Title: Chlamydomonas reinhardtii CHLRE_03g204650v5 Mitochondrial NADH:ubiquinone oxidoreductase 13 kDa subunit

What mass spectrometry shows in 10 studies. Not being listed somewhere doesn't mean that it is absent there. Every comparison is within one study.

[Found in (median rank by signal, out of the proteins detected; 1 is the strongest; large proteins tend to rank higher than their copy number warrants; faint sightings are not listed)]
- cultured cells	rank 1400 of 3100 (8 studies, middle half 940 to 1800)

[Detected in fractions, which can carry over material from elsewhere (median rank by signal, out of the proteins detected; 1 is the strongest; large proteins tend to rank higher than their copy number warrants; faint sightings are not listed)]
- cultured cells, thylakoid membranes	rank 340 of 1300 (1 study)
- cultured cells, membranes	rank 520 of 1800 (1 study)